**Uncharacterized protein (Dmel\CG14095), Drosophila melanogaster**

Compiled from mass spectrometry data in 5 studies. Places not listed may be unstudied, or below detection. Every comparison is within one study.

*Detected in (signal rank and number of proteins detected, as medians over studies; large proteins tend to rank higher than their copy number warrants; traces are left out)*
- testis	rank 1100 of 5700 (1 study)
- midgut	rank 1300 of 2400 (1 study)
- head	rank 2200 of 4600 (2 studies, 1300 to 3100)

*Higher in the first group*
- midguts of w1118 Drosophila melanogaster animals | 0 h RPF vs -4 h RPF | 1.7x (n=4)

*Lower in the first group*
- dissected guts of adult female Drosophila melanogaster | P. entomophila infection (16 h) vs uninfected | 1.9x (n=5)